## Phospholipase D (LOC100814486) in Glycine max

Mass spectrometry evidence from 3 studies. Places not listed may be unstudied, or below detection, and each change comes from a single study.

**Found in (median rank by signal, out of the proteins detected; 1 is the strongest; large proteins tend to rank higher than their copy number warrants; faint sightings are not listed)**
- root	rank 2400 of 5500 (1 study)
- alternative protein food	rank 2200 of 4300 (1 study)
- leaf	rank 3100 of 7200 (1 study)